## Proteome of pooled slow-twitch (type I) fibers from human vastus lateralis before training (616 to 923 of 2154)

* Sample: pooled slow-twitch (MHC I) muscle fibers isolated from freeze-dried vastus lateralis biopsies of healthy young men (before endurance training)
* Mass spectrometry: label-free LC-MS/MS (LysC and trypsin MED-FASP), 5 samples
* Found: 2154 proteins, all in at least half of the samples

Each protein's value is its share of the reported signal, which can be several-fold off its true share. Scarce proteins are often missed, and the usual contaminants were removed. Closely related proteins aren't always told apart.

| rank | gene | name | amount (ppm) |
| --- | --- | --- | --- |
| 616 | ELOB | Elongin-B | 57 |
| 617 | PSMD2 | 26S proteasome non-ATPase regulatory subunit 2 | 57 |
| 618 | VAPA | Vesicle-associated membrane protein-associated protein A | 57 |
| 619 | CAMK2D | Calcium/calmodulin-dependent protein kinase type II subunit delta | 57 |
| 620 | SNUPN | Snurportin-1 | 57 |
| 621 | PABPC4 | Polyadenylate-binding protein 4 | 57 |
| 622 | QARS1 | Glutamine--tRNA ligase | 57 |
| 623 | EIF4G1 | Eukaryotic translation initiation factor 4 gamma 1 | 57 |
| 624 | TWF2 | Twinfilin-2 | 57 |
| 625 | MT-CO1 | Cytochrome c oxidase subunit 1 | 56 |
| 626 | ALDH1L1 | Cytosolic 10-formyltetrahydrofolate dehydrogenase | 56 |
| 627 | JPH1 | Junctophilin-1 | 56 |
| 628 | BANF1 | Barrier-to-autointegration factor | 56 |
| 629 | PRPS1 | Ribose-phosphate pyrophosphokinase 1 | 56 |
| 630 | RACK1 | Small ribosomal subunit protein RACK1 | 55 |
| 631 | HBG1 | Hemoglobin subunit gamma-1 | 55 |
| 632 | CLU | Clusterin | 55 |
| 633 | NPM1 | Nucleophosmin | 55 |
| 634 | TRIM54 | Tripartite motif-containing protein 54 | 55 |
| 635 | HSPA4 | Heat shock 70 kDa protein 4 | 55 |
| 636 | NDUFA3 | NADH dehydrogenase [ubiquinone] 1 alpha subcomplex subunit 3 | 55 |
| 637 | AKR1A1 | Aldo-keto reductase family 1 member A1 | 54 |
| 638 | CDH13 | Cadherin-13 | 54 |
| 639 | PSMC4 | 26S proteasome regulatory subunit 6B | 54 |
| 640 | MPC2 | Mitochondrial pyruvate carrier 2 | 54 |
| 641 | TUBA8 | Tubulin alpha-8 chain | 54 |
| 642 | GSDMA | Gasdermin-A | 54 |
| 643 | CACNB1 | Voltage-dependent L-type calcium channel subunit beta-1 | 54 |
| 644 | TPP1 | Tripeptidyl-peptidase 1 | 53 |
| 645 | HMGN2/HMGN3 | Non-histone chromosomal protein HMG-17 | 53 |
| 646 | MAPK12 | Mitogen-activated protein kinase 12 | 53 |
| 647 | WARS1 | Tryptophan--tRNA ligase, cytoplasmic | 53 |
| 648 | AKR1C3 | Aldo-keto reductase family 1 member C3 | 53 |
| 649 | SF3B2 | Splicing factor 3B subunit 2 | 52 |
| 650 | HEBP2 | Heme-binding protein 2 | 52 |
| 651 | NDUFB5 | NADH dehydrogenase [ubiquinone] 1 beta subcomplex subunit 5, mitochondrial | 52 |
| 652 | SNTA1 | Alpha-1-syntrophin | 51 |
| 653 | MTX2 | Metaxin-2 | 51 |
| 654 | FLNA | Filamin-A | 51 |
| 655 | LAP3 | Cytosol aminopeptidase | 51 |
| 656 | PPP3CB | Serine/threonine-protein phosphatase 2B catalytic subunit beta isoform | 50 |
| 657 | TCP1 | T-complex protein 1 subunit alpha | 50 |
| 658 | HINT2 | Adenosine 5'-monophosphoramidase HINT2 | 50 |
| 659 | ACP1 | Low molecular weight phosphotyrosine protein phosphatase | 49 |
| 660 | ACOT9 | Acyl-coenzyme A thioesterase 9, mitochondrial | 49 |
| 661 | PPP2R2A | Serine/threonine-protein phosphatase 2A 55 kDa regulatory subunit B alpha isoform | 49 |
| 662 | UBE2V2 | Ubiquitin-conjugating enzyme E2 variant 2 | 49 |
| 663 | RPS3 | Small ribosomal subunit protein uS3 | 49 |
| 664 | TALDO1 | Transaldolase | 49 |
| 665 | PSMA4 | Proteasome subunit alpha type-4 | 48 |
| 666 | AFG3L2 | Mitochondrial inner membrane m-AAA protease component AFG3L2 | 48 |
| 667 | SERPINC1 | Antithrombin-III | 48 |
| 668 | EEF1B2 | Elongation factor 1-beta | 48 |
| 669 | PNPO | Pyridoxine-5'-phosphate oxidase | 48 |
| 670 | CSE1L | Exportin-2 | 48 |
| 671 | IPO5 | Importin-5 | 48 |
| 672 | DDT/DDTL | D-dopachrome decarboxylase | 48 |
| 673 | PIGR | Polymeric immunoglobulin receptor | 48 |
| 674 | GPX1 | Glutathione peroxidase 1 | 48 |
| 675 | MAP3K20 | Mitogen-activated protein kinase kinase kinase 20 | 48 |
| 676 | DNM1L | Dynamin-1-like protein | 47 |
| 677 | HDAC6 | Protein deacetylase HDAC6 | 47 |
| 678 | PURA | Transcriptional activator protein Pur-alpha | 47 |
| 679 | DNPEP | Aspartyl aminopeptidase | 47 |
| 680 | TMEM38A | Trimeric intracellular cation channel type A | 47 |
| 681 | NDUFA11 | NADH dehydrogenase [ubiquinone] 1 alpha subcomplex subunit 11 | 46 |
| 682 | CLTC | Clathrin heavy chain 1 | 46 |
| 683 | TNS1 | Tensin-1 | 46 |
| 684 | PKP1 | Plakophilin-1 | 46 |
| 685 | SSBP1 | Single-stranded DNA-binding protein, mitochondrial | 46 |
| 686 | RPLP0/RPLP0P6 | Large ribosomal subunit protein uL10 | 46 |
| 687 | RNPEP | Aminopeptidase B | 46 |
| 688 | ACADSB | Short/branched chain specific acyl-CoA dehydrogenase, mitochondrial | 46 |
| 689 | KPNA4 | Importin subunit alpha-3 | 46 |
| 690 | ANXA1 | Annexin A1 | 45 |
| 691 | PSMC5 | 26S proteasome regulatory subunit 8 | 45 |
| 692 | PSAP | Prosaposin | 45 |
| 693 | TXLNB | Beta-taxilin | 45 |
| 694 | MPST | 3-mercaptopyruvate sulfurtransferase | 45 |
| 695 | LMOD2 | Leiomodin-2 | 45 |
| 696 | PSMC2 | 26S proteasome regulatory subunit 7 | 44 |
| 697 | DUSP3 | Dual specificity protein phosphatase 3 | 44 |
| 698 | IARS2 | Isoleucine--tRNA ligase, mitochondrial | 44 |
| 699 | NDUFA4 | Cytochrome c oxidase subunit NDUFA4 | 44 |
| 700 | COQ3 | Ubiquinone biosynthesis O-methyltransferase, mitochondrial | 44 |
| 701 | IDH1 | Isocitrate dehydrogenase [NADP] cytoplasmic | 44 |
| 702 | PSMD1 | 26S proteasome non-ATPase regulatory subunit 1 | 44 |
| 703 | RDX | Radixin | 44 |
| 704 | IGHM | Immunoglobulin heavy constant mu | 43 |
| 705 | MCU | Calcium uniporter protein, mitochondrial | 43 |
| 706 | MUSTN1 | Musculoskeletal embryonic nuclear protein 1 | 43 |
| 707 | PDCD6IP | Programmed cell death 6-interacting protein | 43 |
| 708 | HDHD5 | Haloacid dehalogenase-like hydrolase domain-containing 5 | 43 |
| 709 | TMEM143 | Transmembrane protein 143 | 42 |
| 710 | DNAJB4 | DnaJ homolog subfamily B member 4 | 42 |
| 711 | HNRNPD | Heterogeneous nuclear ribonucleoprotein D0 | 42 |
| 712 | EIF4A2 | Eukaryotic initiation factor 4A-II | 42 |
| 713 | BCAT2 | Branched-chain-amino-acid aminotransferase, mitochondrial | 42 |
| 714 | MT-CYB | Cytochrome b | 42 |
| 715 | PRB3 | Basic salivary proline-rich protein 3 | 42 |
| 716 | PAFAH1B3 | Platelet-activating factor acetylhydrolase IB subunit alpha1 | 42 |
| 717 | UBXN1 | UBX domain-containing protein 1 | 42 |
| 718 | TGM2 | Protein-glutamine gamma-glutamyltransferase 2 | 42 |
| 719 | PSMB7 | Proteasome subunit beta type-7 | 41 |
| 720 | RPS7 | Small ribosomal subunit protein eS7 | 41 |
| 721 | DCXR | L-xylulose reductase | 41 |
| 722 | PFN2 | Profilin-2 | 41 |
| 723 | EIF5 | Eukaryotic translation initiation factor 5 | 41 |
| 724 | PSMB3 | Proteasome subunit beta type-3 | 41 |
| 725 | JCHAIN | Immunoglobulin J chain | 41 |
| 726 | DDX3X | ATP-dependent RNA helicase DDX3X | 41 |
| 727 | GDI1 | Rab GDP dissociation inhibitor alpha | 41 |
| 728 | IDH3G | Isocitrate dehydrogenase [NAD] subunit gamma, mitochondrial | 40 |
| 729 | PSMD13 | 26S proteasome non-ATPase regulatory subunit 13 | 40 |
| 730 | CAMK2G | Calcium/calmodulin-dependent protein kinase type II subunit gamma | 40 |
| 731 | HNRNPU | Heterogeneous nuclear ribonucleoprotein U | 40 |
| 732 | DDX1 | ATP-dependent RNA helicase DDX1 | 40 |
| 733 | TMED2 | Transmembrane emp24 domain-containing protein 2 | 40 |
| 734 | OGN | Mimecan | 40 |
| 735 | ENDOG | Endonuclease G, mitochondrial | 40 |
| 736 | ACTR1A | Alpha-centractin | 39 |
| 737 | HMGB1 | High mobility group protein B1 | 39 |
| 738 | PNP | Purine nucleoside phosphorylase | 39 |
| 739 | CAB39 | Calcium-binding protein 39 | 39 |
| 740 | NDUFB4 | NADH dehydrogenase [ubiquinone] 1 beta subcomplex subunit 4 | 39 |
| 741 | HAX1 | HCLS1-associated protein X-1 | 38 |
| 742 | PSMB1 | Proteasome subunit beta type-1 | 38 |
| 743 | APOA2 | Apolipoprotein A-II | 38 |
| 744 | CDC37 | Hsp90 co-chaperone Cdc37 | 38 |
| 745 | PSMC3 | 26S proteasome regulatory subunit 6A | 38 |
| 746 | IBA57 | Iron-sulfur cluster assembly factor IBA57, mitochondrial | 38 |
| 747 | PCBD2 | Pterin-4-alpha-carbinolamine dehydratase 2 | 38 |
| 748 | NUTF2 | Nuclear transport factor 2 | 38 |
| 749 | SYNCRIP | Heterogeneous nuclear ribonucleoprotein Q | 38 |
| 750 | ERLIN2 | Erlin-2 | 38 |
| 751 | NDUFB3 | NADH dehydrogenase [ubiquinone] 1 beta subcomplex subunit 3 | 38 |
| 752 | ACTR2 | Actin-related protein 2 | 38 |
| 753 | CHCHD2/CHCHD2P9 | Coiled-coil-helix-coiled-coil-helix domain-containing protein 2 | 38 |
| 754 | ACTC1/ACTG2 | Actin, alpha cardiac muscle 1 | 38 |
| 755 | RPS20 | Small ribosomal subunit protein uS10 | 38 |
| 756 | DCTN1 | Dynactin subunit 1 | 38 |
| 757 | HDGF | Hepatoma-derived growth factor | 38 |
| 758 | JPH2 | Junctophilin-2 | 38 |
| 759 | TRAP1 | Heat shock protein 75 kDa, mitochondrial | 38 |
| 760 | STOML2 | Stomatin-like protein 2, mitochondrial | 38 |
| 761 | NCL | Nucleolin | 37 |
| 762 | ATP6V1A | V-type proton ATPase catalytic subunit A | 37 |
| 763 | AOC3 | Amine oxidase [copper-containing] 3 | 37 |
| 764 | UCHL1 | Ubiquitin carboxyl-terminal hydrolase isozyme L1 | 37 |
| 765 | ACAD8 | Isobutyryl-CoA dehydrogenase, mitochondrial | 37 |
| 766 | C4B/C4A | Complement C4-B | 37 |
| 767 | EIF4H | Eukaryotic translation initiation factor 4H | 37 |
| 768 | COL18A1 | Collagen alpha-1(XVIII) chain | 37 |
| 769 | EEF1A1/EEF1A1P5 | Elongation factor 1-alpha 1 | 37 |
| 770 | COQ7 | NADPH-dependent 3-demethoxyubiquinone 3-hydroxylase, mitochondrial | 36 |
| 771 | CUL5 | Cullin-5 | 36 |
| 772 | SEC31A | Protein transport protein Sec31A | 36 |
| 773 | MIF | Macrophage migration inhibitory factor | 36 |
| 774 | PSMB2 | Proteasome subunit beta type-2 | 36 |
| 775 | RPN1 | Dolichyl-diphosphooligosaccharide--protein glycosyltransferase subunit 1 | 36 |
| 776 | COPS7A | COP9 signalosome complex subunit 7a | 36 |
| 777 | COL5A1 | Collagen alpha-1(V) chain | 36 |
| 778 | RPS17 | Small ribosomal subunit protein eS17 | 36 |
| 779 | NSF | Vesicle-fusing ATPase | 36 |
| 780 | DCAF6 | DDB1- and CUL4-associated factor 6 | 36 |
| 781 | CPPED1 | Serine/threonine-protein phosphatase CPPED1 | 36 |
| 782 | GLRX | Glutaredoxin-1 | 36 |
| 783 | RPLP1 | Large ribosomal subunit protein P1 | 36 |
| 784 | COX7A2 | Cytochrome c oxidase subunit 7A2, mitochondrial | 36 |
| 785 | PGAM1 | Phosphoglycerate mutase 1 | 36 |
| 786 | NAP1L4 | Nucleosome assembly protein 1-like 4 | 36 |
| 787 | COPS4 | COP9 signalosome complex subunit 4 | 36 |
| 788 | IGHV3-33 | Immunoglobulin heavy variable 3-33 | 36 |
| 789 | SERPINA3 | Alpha-1-antichymotrypsin | 36 |
| 790 | MTCH2 | Mitochondrial carrier homolog 2 | 35 |
| 791 | CCT7 | T-complex protein 1 subunit eta | 35 |
| 792 | NIT2 | Omega-amidase NIT2 | 35 |
| 793 | CAMK2A | Calcium/calmodulin-dependent protein kinase type II subunit alpha | 35 |
| 794 | L2HGDH | L-2-hydroxyglutarate dehydrogenase, mitochondrial | 35 |
| 795 | AHSG | Alpha-2-HS-glycoprotein | 35 |
| 796 | PDXK | Pyridoxal kinase | 35 |
| 797 | ACTR3 | Actin-related protein 3 | 35 |
| 798 | NT5C1A | Cytosolic 5'-nucleotidase 1A | 35 |
| 799 | RPL5 | Large ribosomal subunit protein uL18 | 35 |
| 800 | IMPA2 | Inositol monophosphatase 2 | 35 |
| 801 | TBC1D4 | TBC1 domain family member 4 | 35 |
| 802 | LDHD | Probable D-lactate dehydrogenase, mitochondrial | 35 |
| 803 | CPNE3 | Copine-3 | 35 |
| 804 | GARS1 | Glycine--tRNA ligase | 35 |
| 805 | COPS2 | COP9 signalosome complex subunit 2 | 35 |
| 806 | NIT1 | Deaminated glutathione amidase | 35 |
| 807 | CUTA | Protein CutA | 35 |
| 808 | PDIA6 | Protein disulfide-isomerase A6 | 35 |
| 809 | RAB2A | Ras-related protein Rab-2A | 34 |
| 810 | PGD | 6-phosphogluconate dehydrogenase, decarboxylating | 34 |
| 811 | LYPLA1 | Acyl-protein thioesterase 1 | 34 |
| 812 | ME2 | NAD-dependent malic enzyme, mitochondrial | 34 |
| 813 | RCSD1 | CapZ-interacting protein | 34 |
| 814 | PSME2 | Proteasome activator complex subunit 2 | 34 |
| 815 | FYCO1 | FYVE and coiled-coil domain-containing protein 1 | 34 |
| 816 | SNTB1 | Beta-1-syntrophin | 34 |
| 817 | ATP5MK | ATP synthase F(0) complex subunit k, mitochondrial | 34 |
| 818 | NAXE | NAD(P)H-hydrate epimerase | 34 |
| 819 | LGALSL | Galectin-related protein | 33 |
| 820 | APOOL | MICOS complex subunit MIC27 | 33 |
| 821 | ANK1 | Ankyrin-1 | 33 |
| 822 | TNNT2 | Troponin T, cardiac muscle | 33 |
| 823 | SYNJ2BP | Synaptojanin-2-binding protein | 33 |
| 824 | TAGLN2 | Transgelin-2 | 33 |
| 825 | KARS1 | Lysine--tRNA ligase | 33 |
| 826 | RBM3 | RNA-binding protein 3 | 33 |
| 827 | GPD2 | Glycerol-3-phosphate dehydrogenase, mitochondrial | 33 |
| 828 | OTUB1 | Ubiquitin thioesterase OTUB1 | 33 |
| 829 | ISOC2 | Isochorismatase domain-containing protein 2 | 32 |
| 830 | BPGM | Bisphosphoglycerate mutase | 32 |
| 831 | CRYZ | Quinone oxidoreductase | 32 |
| 832 | NCCRP1 | F-box only protein 50 | 32 |
| 833 | KIF5B | Kinesin-1 heavy chain | 32 |
| 834 | SAR1B | Small COPII coat GTPase SAR1B | 32 |
| 835 | CAV1 | Caveolin-1 | 32 |
| 836 | TXNRD1 | Thioredoxin reductase 1, cytoplasmic | 32 |
| 837 | MLIP | Muscular LMNA-interacting protein | 32 |
| 838 | SERPINB1 | Leukocyte elastase inhibitor | 32 |
| 839 | MAP2K3 | Dual specificity mitogen-activated protein kinase kinase 3 | 32 |
| 840 | XRCC5 | X-ray repair cross-complementing protein 5 | 32 |
| 841 | COMT | Catechol O-methyltransferase | 32 |
| 842 | ALPK3 | Alpha-protein kinase 3 | 32 |
| 843 | OXCT1 | Succinyl-CoA:3-ketoacid coenzyme A transferase 1, mitochondrial | 32 |
| 844 | FXR1 | RNA-binding protein FXR1 | 32 |
| 845 | MAPRE2 | Microtubule-associated protein RP/EB family member 2 | 31 |
| 846 | EIF2S1 | Eukaryotic translation initiation factor 2 subunit 1 | 31 |
| 847 | IGKV3-11 | Immunoglobulin kappa variable 3-11 | 31 |
| 848 | MPI | Mannose-6-phosphate isomerase | 31 |
| 849 | ARG1 | Arginase-1 | 31 |
| 850 | RBMX/RBMXL1 | RNA-binding motif protein, X chromosome | 31 |
| 851 | ADHFE1 | Hydroxyacid-oxoacid transhydrogenase, mitochondrial | 31 |
| 852 | SPR | Sepiapterin reductase | 31 |
| 853 | CMPK1 | UMP-CMP kinase | 31 |
| 854 | PSMD4 | 26S proteasome non-ATPase regulatory subunit 4 | 31 |
| 855 | NLRX1 | NLR family member X1 | 31 |
| 856 | IVD | Isovaleryl-CoA dehydrogenase, mitochondrial | 31 |
| 857 | TIMM13 | Mitochondrial import inner membrane translocase subunit Tim13 | 31 |
| 858 | NES | Nestin | 30 |
| 859 | EIF3B | Eukaryotic translation initiation factor 3 subunit B | 30 |
| 860 | DPP7 | Dipeptidyl peptidase 2 | 30 |
| 861 | ACSF2 | Medium-chain acyl-CoA ligase ACSF2, mitochondrial | 30 |
| 862 | STAC3 | SH3 and cysteine-rich domain-containing protein 3 | 30 |
| 863 | EMILIN1 | EMILIN-1 | 30 |
| 864 | RPS18 | Small ribosomal subunit protein uS13 | 30 |
| 865 | SLC25A20 | Mitochondrial carnitine/acylcarnitine carrier protein | 30 |
| 866 | UBE2D1 | Ubiquitin-conjugating enzyme E2 D1 | 30 |
| 867 | RTCB | RNA-splicing ligase RtcB homolog | 30 |
| 868 | HNRNPA3 | Heterogeneous nuclear ribonucleoprotein A3 | 30 |
| 869 | HNRNPH3 | Heterogeneous nuclear ribonucleoprotein H3 | 30 |
| 870 | APOA4 | Apolipoprotein A-IV | 29 |
| 871 | RPS4X | Small ribosomal subunit protein eS4, X isoform | 29 |
| 872 | NXN | Nucleoredoxin | 29 |
| 873 | ANXA4 | Annexin A4 | 29 |
| 874 | S100A10 | Protein S100-A10 | 29 |
| 875 | EIF4A3 | Eukaryotic initiation factor 4A-III | 29 |
| 876 | PRDX4 | Peroxiredoxin-4 | 29 |
| 877 | EML2 | Echinoderm microtubule-associated protein-like 2 | 29 |
| 878 | USO1 | General vesicular transport factor p115 | 29 |
| 879 | APOB | Apolipoprotein B-100 | 28 |
| 880 | CP | Ceruloplasmin | 28 |
| 881 | ARF1/ARF3 | ADP-ribosylation factor 1 | 28 |
| 882 | COL5A3 | Collagen alpha-3(V) chain | 28 |
| 883 | WDR11 | WD repeat-containing protein 11 | 28 |
| 884 | PUDP | Pseudouridine-5'-phosphatase | 28 |
| 885 | TSN | Translin | 28 |
| 886 | SFPQ | Splicing factor, proline- and glutamine-rich | 28 |
| 887 | PRMT5 | Protein arginine N-methyltransferase 5 | 28 |
| 888 | RPN2 | Dolichyl-diphosphooligosaccharide--protein glycosyltransferase subunit 2 | 28 |
| 889 | TACO1 | Translational activator of cytochrome c oxidase 1 | 28 |
| 890 | SCGB2A1 | Mammaglobin-B | 28 |
| 891 | NQO2 | Ribosyldihydronicotinamide dehydrogenase [quinone] | 28 |
| 892 | PPP1R2/PPP1R2B | Protein phosphatase inhibitor 2 | 28 |
| 893 | RAB10 | Ras-related protein Rab-10 | 28 |
| 894 | NDUFV3 | NADH dehydrogenase [ubiquinone] flavoprotein 3, mitochondrial | 28 |
| 895 | SYNC | Syncoilin | 28 |
| 896 | COPS6 | COP9 signalosome complex subunit 6 | 28 |
| 897 | HUWE1 | E3 ubiquitin-protein ligase HUWE1 | 28 |
| 898 | CD36 | Platelet glycoprotein 4 | 28 |
| 899 | BAG6 | Large proline-rich protein BAG6 | 28 |
| 900 | DDAH1 | N(G),N(G)-dimethylarginine dimethylaminohydrolase 1 | 27 |
| 901 | HSP90AB4P | Putative heat shock protein HSP 90-beta 4 | 27 |
| 902 | GSTK1 | Glutathione S-transferase kappa 1 | 27 |
| 903 | TPSAB1/TPSB2 | Tryptase alpha/beta-1 | 27 |
| 904 | SUOX | Sulfite oxidase, mitochondrial | 27 |
| 905 | FITM1 | Fat storage-inducing transmembrane protein 1 | 27 |
| 906 | ELOC | Elongin-C | 27 |
| 907 | BCKDHA | 2-oxoisovalerate dehydrogenase subunit alpha, mitochondrial | 27 |
| 908 | NARS1 | Asparagine--tRNA ligase, cytoplasmic | 27 |
| 909 | HSPB3 | Heat shock protein beta-3 | 27 |
| 910 | PGLS | 6-phosphogluconolactonase | 27 |
| 911 | CTBP1 | C-terminal-binding protein 1 | 27 |
| 912 | RPL15 | Large ribosomal subunit protein eL15 | 27 |
| 913 | GGCT | Gamma-glutamylcyclotransferase | 27 |
| 914 | AARS1 | Alanine--tRNA ligase, cytoplasmic | 27 |
| 915 | PCCB | Propionyl-CoA carboxylase beta chain, mitochondrial | 27 |
| 916 | RAB14 | Ras-related protein Rab-14 | 27 |
| 917 | CUTC | Copper homeostasis protein cutC homolog | 27 |
| 918 | CRKL | Crk-like protein | 26 |
| 919 | OCIAD1 | OCIA domain-containing protein 1 | 26 |
| 920 | EIF3J | Eukaryotic translation initiation factor 3 subunit J | 26 |
| 921 | DYNC1LI2 | Cytoplasmic dynein 1 light intermediate chain 2 | 26 |
| 922 | TMEM11 | Transmembrane protein 11, mitochondrial | 26 |
| 923 | SIRT5 | NAD-dependent protein deacylase sirtuin-5, mitochondrial | 26 |